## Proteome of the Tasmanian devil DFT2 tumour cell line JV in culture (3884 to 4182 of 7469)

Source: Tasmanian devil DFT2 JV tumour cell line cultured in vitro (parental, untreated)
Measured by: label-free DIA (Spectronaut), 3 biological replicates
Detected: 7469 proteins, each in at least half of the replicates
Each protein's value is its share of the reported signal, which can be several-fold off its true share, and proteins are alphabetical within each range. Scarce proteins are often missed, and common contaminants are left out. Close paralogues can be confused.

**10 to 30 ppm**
Thioredoxin-like fold domain-containing protein (A0A7N4NQZ7)
RNase NYN domain-containing protein (A0A7N4NTJ2)
Menin (A0A7N4NUS4)
N-acetyltransferase domain-containing protein (A0A7N4PG16)
RING-type domain-containing protein (A0A7N4PW43)
V-type proton ATPase subunit a (A0A7N4V7W4)
Apoptosis antagonizing transcription factor (AATF) [G3W9Z0]
Abhydrolase domain containing 10, depalmitoylase (ABHD10) [G3WTU4]
Acyl-CoA-binding domain-containing protein 5 (ACBD5) [G3W9Z4]
Actin related protein 3B (ACTR3B) [G3WPG0]
Actin related protein 6 (ACTR6) [G3WAN7]
Adhesion G-protein coupled receptor G1 (ADGRG1) [G3VRU7]
Adhesion G protein-coupled receptor G6 (ADGRG6) [A0A7N4P7Z0]
Afadin, adherens junction formation factor (AFDN) [G3WV13]
1-acylglycerol-3-phosphate O-acyltransferase 4 (AGPAT4) [G3VUK2]
Phospholipid/glycerol acyltransferase domain-containing protein (AGPAT5) [A0A7N4PUN5]
Uncharacterized protein (AIM2) [G3VTC6]
Uncharacterized protein (ALG1) [G3WIK9]
Angiomotin like 1 (AMOTL1) [A0A7N4NUL1]
Ankyrin repeat domain 17 (ANKRD17) [A0A7N4NJL8]
Ankyrin repeat domain 46 (ANKRD46) [A0A7N4NVM5]
Anoctamin (ANO5) [G3WGN2]
Adenine nucleotide translocase lysine methyltransferase (ANTKMT) [A0A7N4PLC8]
Amyloid beta precursor protein binding family A member 3 (APBA3) [G3VH57]
Gamma-secretase subunit APH-1 (APH1A) [A0A7N4PRC7]
ADP ribosylation factor GTPase activating protein 1 (ARFGAP1) [A0A7N4V4T1]
Rho guanine nucleotide exchange factor 16 (ARHGEF16) [A0A7N4UXL3]
ADP-ribosylation factor-like protein 6 (ARL6) [A0A7N4NUT8]
ASH2 like, histone lysine methyltransferase complex subunit (ASH2L) [A0A7N4PTE2]
Sodium/potassium-transporting ATPase subunit beta (ATP1B1) [A0A7N4PN28]
Brain-specific angiogenesis inhibitor 1-associated protein 2 (BAIAP2) [G3VMG4]
BCL10 immune signaling adaptor (BCL10) [A0A7N4PTD5]
DH domain-containing protein (BCR) [A0A7N4P7Q9]
BLOC-1-related complex subunit 5 (BORCS5) [A0A7N4V5G1]
Biphenyl hydrolase like (BPHL) [G3WN21]
Cell division cycle 23 (CDC23) [G3WB71]
Cadherin 2 (CDH2) [G3VWF1]
Cyclin dependent kinase 2 (CDK2) [G3W161]
Centrosomal protein 170B (CEP170B) [G3VWW5]
Centrosomal protein 97 (CEP97) [A0A7N4PRX6]
Ceramide synthase 5 (CERS5) [A0A7N4P7J0]
EF-hand domain-containing protein (CETN2) [G3WRI8]
Chromatin assembly factor 1 subunit A (CHAF1A) [G3VAZ2]
C2H2-type domain-containing protein (CHAMP1) [A0A7N4NM49]
Chloride channel protein (CLCN3) [G3WDR4]
Contactin-1 (CNTN1) [A0A7N4NQF2]
Cytochrome c oxidase assembly factor 7 (COA7) [A0A7N4V087]
Conserved oligomeric Golgi complex subunit 2 (COG2) [G3WZ34]
Conserved oligomeric Golgi complex subunit 4 (COG4) [G3VEL6]
Conserved oligomeric Golgi complex subunit 7 (COG7) [A0A7N4NTR1]
Conserved oligomeric Golgi complex subunit 8 (COG8) [G3WKP8]
Catechol O-methyltransferase (COMT) [G3VLJ9]
Cytochrome c oxidase assembly protein COX20, mitochondrial (COX20) [A0A7N4PH85]
Spliceosome-associated protein CWC15 homolog (CWC15) [A0A7N4V1T7]
Ubiquitin carboxyl-terminal hydrolase CYLD (CYLD) [G3VK00]
Cytochrome P450 family 20 subfamily A member 1 (CYP20A1) [A0A7N4V0W7]
DCN1-like protein (DCUN1D2) [G3WU58]
RNA helicase (DDX20) [G3WNS6]
RNA helicase (DDX59) [G3WPP1]
DENN domain containing 4C (DENND4C) [G3VK08]
Dehydrogenase/reductase 3 (DHRS3) [G3VPB7]
Diaphanous related formin 2 (DIAPH2) [G3VW55]
DnaJ heat shock protein family (Hsp40) member C21 (DNAJC21) [G3WA29]
2-(3-amino-3-carboxypropyl)histidine synthase subunit 2 (DPH2) [G3VYY3]
Enoyl-CoA hydratase domain containing 3 (ECHDC3) [G3VI96]
Eukaryotic translation initiation factor 4E family member 3 (EIF4E3) [A0A7N4P6K5]
histone acetyltransferase (EP300) [G3VWZ2]
Ergosterol biosynthesis 28 homolog (ERG28) [A0A7N4P6S7]
Fumarylacetoacetate hydrolase domain containing 2A (FAHD2A) [G3W4N2]
F-box protein 3 (FBXO3) [A0A7N4UX61]
F-box protein 30 (FBXO30) [A0A7N4NZ91]
F-box and WD repeat domain containing 12 (FBXW12) [G3WDF5]
F-BAR domain only protein 2 (FCHO2) [A0A7N4V710]
peptidylprolyl isomerase (FKBP7) [G3W8V4]
VWFC domain-containing protein (FRAS1) [G3VP09]
FRY like transcription coactivator (FRYL) [A0A7N4PLY9]
Ferritin (FTL) [G3VLR9]
Frataxin, mitochondrial (FXN) [A0A7N4NQC6]
MAGE domain-containing protein (G3VPU0)
Alpha glucosidase (GAA) [G3VVM7]
GRB2 associated binding protein 2 (GAB2) [G3X1N4]
Growth arrest specific 2 like 3 (GAS2L3) [A0A7N4NRS9]
Glutamyl-tRNA(Gln) amidotransferase subunit C, mitochondrial (GATC) [A0A7N4V340]
Glycosyl hydrolase family 13 catalytic domain-containing protein (GBE1) [A0A7N4PED9]
Glycerophosphodiester phosphodiesterase 1 (GDE1) [A0A7N4NI16]
Gem nuclear organelle associated protein 5 (GEMIN5) [G3WEQ7]
DNA replication complex GINS protein PSF3 (GINS3) [A0A7N4P7I8]
GDP-mannose 4,6-dehydratase (GMDS) [A0A7N4NWH3]
Golgin A7 (GOLGA7) [G3WU54]
Glycerol-3-phosphate acyltransferase 1, mitochondrial (GPAM) [G3X2Q0]
G protein-coupled receptor 107 (GPR107) [A0A7N4NPR1]
Glycosyltransferase-like domain-containing protein 1 (GTDC1) [A0A7N4P569]
2-hydroxyacyl-CoA lyase 1 (HACL1) [G3VL38]
hydroxymethylbilane synthase (HMBS) [A0A7N4PIB6]
Intraflagellar transport protein 57 homolog (IFT57) [G3WIG2]
Brix domain-containing protein (IMP4) [G3W2A1]
Inositol polyphosphate-4-phosphatase type II B (INPP4B) [G3WQM5]
Integrator complex subunit 10 (INTS10) [A0A7N4NQ73]
Integrator complex subunit 4 (INTS4) [A0A7N4V5G6]
SEC7 domain-containing protein (IQSEC1) [A0A7N4NPU8]
Integral membrane protein 2 (ITM2C) [A0A7N4PAJ1]
Influenza virus NS1A binding protein (IVNS1ABP) [G3W8Z3]
KN motif and ankyrin repeat domains 2 (KANK2) [A0A7N4NQD3]
Multifunctional fusion protein (KATNAL1) [A0A7N4PYR2]
Potassium channel tetramerization domain containing 1 (KCTD1) [A0A7N4PQ51]
Lysine-specific demethylase (KDM3B) [A0A7N4UYS1]
KIAA0930 (KIAA0930) [A0A7N4NKX0]
Kinase D interacting substrate 220 (KIDINS220) [G3WIV1]
Kinesin family member 1A (KIF1A) [A0A7N4PMR1]
Protein KRI1 homolog (KRI1) [G3VSM6]
L3MBTL histone methyl-lysine binding protein 3 (L3MBTL3) [G3WZ47]
NTF2-related export protein (LOC100914943) [A0A7N4P5L2]
Inositol monophosphatase domain containing 1 (LOC100915643) [A0A7N4P551]
Collagen type XX alpha 1 chain (LOC100916953) [G3VZD7]
NADH dehydrogenase [ubiquinone] flavoprotein 3, mitochondrial (LOC100919666) [A0A7N4NH10]
Protein HIRA (LOC100920800) [G3W6C5]
Phosphoglycerate kinase (LOC100925190) [A0A7N4NIG8]
non-specific serine/threonine protein kinase (LOC100926699) [A0A7N4NQK9]
Death domain-containing protein (LOC100931911) [A0A7N4PMY4]
Uncharacterized protein (LOC105749541) [G3WAI6]
Leucine-rich repeat and WD repeat-containing protein 1 (LRWD1) [A0A7N4P0B6]
Matrix AAA peptidase interacting protein 1 (MAIP1) [G3WNI3]
Mitogen-activated protein kinase kinase 2 (MAP2K2) [A0A7N4PIY1]
Mitogen-activated protein kinase 14 (MAPK14) [A0A7N4NGT3]
Stress-activated protein kinase JNK (MAPK9) [G3VT63]
non-specific serine/threonine protein kinase (MAPKAPK2) [G3X0D0]
MAU2 chromatid cohesion factor homolog (MAU2) [G3WH54]
Mediator of RNA polymerase II transcription subunit 25 (MED25) [A0A7N4NXG8]
Methionine aminopeptidase (METAP1D) [A0A7N4NFL8]
Methionine aminopeptidase 2 (METAP2) [G3W6H2]
N6-adenosine-methyltransferase non-catalytic subunit (METTL14) [G3WMS9]
U6 small nuclear RNA (adenine-(43)-N(6))-methyltransferase (METTL16) [G3WFC8]
F-actin monooxygenase (MICAL3) [G3W819]
Metallophosphoesterase domain containing 2 (MPPED2) [G3WBR2]
Mitochondrial ribosomal protein L41 (MRPL41) [G3WAD6]
Large ribosomal subunit protein mL44 (MRPL44) [G3W7K3]
Tim44-like domain-containing protein (MRPL45) [A0A7N4Q258]
Mitochondrial ribosomal protein L48 (MRPL48) [G3WMB1]
Mitochondrial ribosomal protein L55 (MRPL55) [A0A7N4PEZ0]
Mitochondrial ribosomal protein S14 (MRPS14) [A0A7N4V557]
Mitochondrial ribosomal protein S21 (MRPS21) [A0A7N4PKJ8]
Phosphatidylinositol-3,5-bisphosphate 3-phosphatase (MTMR1) [A0A7N4PW39]
Nucleic acid binding protein 2 (NABP2) [G3VH76]
Nibrin (NBN) [G3VFB3]
Cytoplasmic protein (NCK2) [A0A7N4Q1G0]
NudE neurodevelopment protein 1 (NDE1) [A0A7N4PCV6]
NADH:ubiquinone oxidoreductase complex assembly factor 2 (NDUFAF2) [A0A7N4NH24]
NADH:ubiquinone oxidoreductase subunit S6 (NDUFS6) [A0A7N4PDC1]
Nuclear factor 1 (NFIB) [A0A7N4NL03]
Nuclear factor NF-kappa-B p105 subunit (NFKB1) [G3VZA9]
NFKB inhibitor interacting Ras like 2 (NKIRAS2) [G3VZ86]
Nucleolar protein 10 (NOL10) [A0A7N4PLJ4]
Nucleolar protein 7 C-terminal domain-containing protein (NOL7) [A0A7N4NLI9]
Nuclear receptor binding protein 1 (NRBP1) [G3WLD0]
Nuclear receptor binding SET domain protein 2 (NSD2) [A0A7N4NHU9]
NOP2/Sun RNA methyltransferase 5 (NSUN5) [G3WR16]
5'-nucleotidase domain containing 1 (NT5DC1) [G3X2M3]
Nudix hydrolase 16 like 1 (NUDT16L1) [A0A7N4P8X1]
diphosphoinositol-polyphosphate diphosphatase (NUDT3) [A0A7N4NQ77]
Numb-like protein (NUMBL) [A0A7N4NPM5]
Uncharacterized protein (NYNRIN) [G3VZ65]
Origin recognition complex subunit 3 (ORC3) [G3WBD1]
Origin recognition complex subunit 4 (ORC4) [A0A7N4PF70]
Osteoclastogenesis associated transmembrane protein 1 (OSTM1) [A0A7N4Q178]
Proton-activated chloride channel (PACC1) [G3W178]
RNA polymerase II-associated factor 1 homolog (PAF1) [A0A7N4NSB1]
PAK1 interacting protein 1 (PAK1IP1) [G3WDN1]
Poly [ADP-ribose] polymerase (PARP2) [G3WJE9]
proline--tRNA ligase (PARS2) [A0A7N4PZX1]
Programmed cell death protein 2 C-terminal domain-containing protein (PDCD2L) [A0A7N4V7F8]
Phosphodiesterase (PDE4B) [G3VGQ1]
Peroxisomal ATPase PEX1 (PEX1) [G3X3V1]
Peroxisomal biogenesis factor 11 gamma (PEX11G) [G3VP70]
PHD finger protein 14 (PHF14) [G3W811]
phosphorylase kinase (PHKG1) [A0A7N4PKG8]
PITH domain containing 1 (PITHD1) [A0A7N4V4P1]
protein kinase C (PKN1) [A0A7N4NVX6]
1-phosphatidylinositol 4,5-bisphosphate phosphodiesterase (PLCB1) [G3WSF6]
Pleckstrin homology domain containing B1 (PLEKHB1) [A0A7N4P6K0]
Sema domain-containing protein (PLXNB1) [G3WU85]
PNKD metallo-beta-lactamase domain containing (PNKD) [A0A7N4V5K1]
Partner of NOB1 homolog (PNO1) [G3VZ49]
Patatin like phospholipase domain containing 6 (PNPLA6) [A0A7N4NN01]
DNA polymerase delta subunit 2 (POLD2) [A0A7N4V196]
POP1 homolog, ribonuclease P/MRP subunit (POP1) [G3VAY1]
Phosphopantothenoylcysteine decarboxylase (PPCDC) [A0A7N4P7C0]
PPIase cyclophilin-type domain-containing protein (PPIL2) [G3VXN9]
cGMP-dependent protein kinase interacting domain-containing protein (PPP1R12B) [A0A7N4NWI5]
Protein phosphatase 1 regulatory subunit 18 (PPP1R18) [G3VZK8]
Protein phosphatase 2 regulatory subunit B''alpha (PPP2R3A) [G3WY26]
Serine/threonine-protein phosphatase (PPP3CA) [G3VKE1]
Palmitoyl-protein thioesterase 2 (PPT2) [G3W993]
Protein kinase C (PRKCB) [A0A7N4V6I6]
Protein arginine N-methyltransferase (PRMT7) [A0A7N4NGN6]
Protein C receptor (PROCR) [A0A7N4NNR7]
Proteasome assembly chaperone 3 (PSMG3) [A0A7N4P3C2]
Tyrosine-protein phosphatase non-receptor type (PTPN14) [G3WYL2]
Tyrosine-protein phosphatase non-receptor type (PTPN21) [A0A7N4V1S0]
aminoacyl-tRNA hydrolase (PTRHD1) [G3VTX5]
Pseudouridine synthase 3 (PUS3) [G3VEE8]
Pseudouridine synthase 7 (PUS7) [A0A7N4P5H4]
PWP1 homolog, endonuclein (PWP1) [G3WU06]
PX domain containing serine/threonine kinase like (PXK) [A0A7N4PET4]
RAB GTPase activating protein 1 (RABGAP1) [A0A7N4PIF6]
Rac GTPase activating protein 1 (RACGAP1) [G3VQM6]
RING-type E3 ubiquitin transferase (RAD18) [G3WGQ4]
Ral GTPase activating protein catalytic subunit alpha 2 (RALGAPA2) [A0A7N4UZD1]
RNA guanine-7 methyltransferase activating subunit (RAMAC) [A0A7N4NY78]
RRM domain-containing protein (RBM19) [G3WFZ1]
RNA binding motif protein 28 (RBM28) [G3WXA5]
Recombination signal binding protein for immunoglobulin kappa J region (RBPJ) [A0A7N4NM94]
Reticulocalbin 2 (RCN2) [A0A7N4Q023]
Retinol dehydrogenase 14 (RDH14) [A0A7N4V559]
Kazal-like domain-containing protein (RECK) [G3VQ71]
ATP-dependent DNA helicase (RECQL) [G3WT75]
Serine/threonine-protein kinase RIO1 (RIOK1) [A0A7N4NKY8]
Receptor interacting serine/threonine kinase 1 (RIPK1) [G3WNI7]
Regulator of MON1-CCZ1 (RMC1) [G3WDW8]
Regulation of nuclear pre-mRNA domain containing 2 (RPRD2) [A0A7N4NXL7]
Active regulator of SIRT1 (RPS19BP1) [A0A7N4NM24]
Regulatory associated protein of MTOR complex 1 (RPTOR) [A0A7N4UXG7]
RRP15-like protein (RRP15) [G3WYZ1]
Ribosomal L24 domain containing 1 (RSL24D1) [A0A7N4P8K6]
RUN and FYVE domain containing 3 (RUFY3) [G3X1L6]
RUS family member 1 (RUSF1) [G3WLT7]
Sterile alpha motif domain containing 8 (SAMD8) [A0A7N4PNR3]
SR-related CTD associated factor 11 (SCAF11) [G3W840]
Protein kinase domain-containing protein (SCYL2) [G3WC71]
Protein SDA1 (SDAD1) [G3VIU2]
Stromal cell derived factor 2 (SDF2) [A0A7N4PN57]
Succinate dehydrogenase assembly factor 2, mitochondrial (SDHAF2) [G3WFA3]
SUMO specific peptidase 3 (SENP3) [G3WT25]
Sestrin 3 (SESN3) [A0A7N4PEG0]
Sarcoglycan delta (SGCD) [G3WIA8]
Sphingosine-1-phosphate lyase 1 (SGPL1) [G3W3D2]
SHC adaptor protein 1 (SHC1) [G3VPR5]
NAD-dependent protein deacylase sirtuin-5, mitochondrial (SIRT5) [G3VRJ8]
Solute carrier family 35 member C1 (SLC35C1) [A0A7N4PIN4]
Solute carrier family 36 member 4 (SLC36A4) [G3W8B1]
Sodium/hydrogen exchanger (SLC9A1) [A0A7N4P033]
SWI/SNF related, matrix associated, actin dependent regulator of chromatin, subfamily d, member 3 (SMARCD3) [G3WBD4]
Nonsense-mediated mRNA decay factor SMG8 (SMG8) [G3WZ64]
t-SNARE coiled-coil homology domain-containing protein (SNAP29) [A0A7N4PJW2]
SNARE-associated protein Snapin (SNAPIN) [A0A7N4PBC1]
SRY-box transcription factor 6 (SOX6) [A0A7N4PR31]
SPG11 vesicle trafficking associated, spatacsin (SPG11) [G3WWJ8]
SLIT-ROBO Rho GTPase activating protein 2 (SRGAP2) [A0A7N4PDB2]
SRSF protein kinase 2 (SRPK2) [G3VRM9]
SS18 subunit of BAF chromatin remodeling complex (SS18) [G3WXK2]
ST3 beta-galactoside alpha-2,3-sialyltransferase 4 (ST3GAL4) [G3VC60]
StAR related lipid transfer domain containing 7 (STARD7) [G3VN35]
Signal transducer and activator of transcription (STAT6) [A0A7N4PES8]
non-specific serine/threonine protein kinase (STK10) [G3WHY4]
Serine/threonine-protein kinase 11-interacting protein (STK11IP) [A0A7N4NQG7]
Syntaxin-18 (STX18) [G3W4K6]
TATA-box binding protein associated factor 3 (TAF3) [A0A7N4PJS1]
TAF9 factor (TAF9B) [G3VIM7]
TAR (HIV-1) RNA binding protein 1 (TARBP1) [G3VA08]
Transcription activation suppressor (TASOR) [A0A7N4PX54]
TBC1 domain family member 22B (TBC1D22B) [A0A7N4NGA8]
Transcription factor 25 (TCF25) [G3W2Y9]
Transcriptional enhancer factor TEF-5 (TEAD3) [A0A7N4PSZ9]
Transforming growth factor beta induced (TGFBI) [G3VMG6]
Mitochondrial import inner membrane translocase subunit (TIMM9) [A0A7N4V5X5]
TIMELESS-interacting protein (TIPIN) [G3WCJ1]
Transmembrane BAX inhibitor motif containing 1 (TMBIM1) [A0A7N4V6E5]
Transmembrane protein 126A (TMEM126A) [A0A7N4NZG5]
Transmembrane protein 205 (TMEM205) [A0A7N4NFA9]
Transmembrane protein 35A (TMEM35A) [G3WNH4]
Transmembrane protein 70 (TMEM70) [G3W7W4]
dolichyl-phosphate-mannose--protein mannosyltransferase (TMTC4) [G3WJV2]
TNF alpha induced protein 2 (TNFAIP2) [G3VG03]
Trafficking protein particle complex subunit 11 (TRAPPC11) [G3VDI8]
Trafficking protein particle complex 2 (TRAPPC2) [A0A7N4P1E4]
Tripartite motif containing 24 (TRIM24) [G3VSJ1]
tRNA pseudouridine(55) synthase (TRUB1) [A0A7N4PU17]
Tetratricopeptide repeat domain 4 (TTC4) [G3VQB2]
Twisted gastrulation BMP signaling modulator 1 (TWSG1) [A0A7N4NND1]
Thioredoxin-like protein (TXNL4A) [A0A7N4P9J8]
Ubiquitin-like protein (UBL3) [A0A7N4V0Q2]
URI1 prefoldin like chaperone (URI1) [G3WSW9]
UTP3 small subunit processome component (UTP3) [G3X1F9]
Vesicle associated membrane protein 7 (VAMP7) [G3VSA4]
Versican (VCAN) [G3VZ53]
Spermatogenesis-defective protein 39 homolog (VIPAS39) [A0A7N4NLU4]
VPS39 subunit of HOPS complex (VPS39) [G3VRQ7]
von Willebrand factor A domain containing 8 (VWA8) [A0A7N4V3E0]
Uncharacterized protein (WDR33) [G3VMP6]
E3 ubiquitin-protein ligase (WWP1) [G3VNS2]
Exportin 4 (XPO4) [A0A7N4UXC6]
Yip1 domain family member 5 (YIPF5) [G3VN34]
Ubiquitin thioesterase OTU (YOD1) [A0A7N4PBJ0]
YTH domain-containing family protein (YTHDC1) [G3VI61]
C3H1-type domain-containing protein (ZC3H11A) [G3VEB3]
FYVE zinc finger domain-containing protein (ZFYVE19) [A0A7N4PS00]
Zinc finger FYVE-type containing 21 (ZFYVE21) [G3WRI2]
Zinc finger MYM-type containing 4 (ZMYM4) [A0A7N4V109]
Zinc finger MYND-type containing 8 (ZMYND8) [G3WW66]
C2H2-type domain-containing protein (ZNF48) [A0A7N4PP99]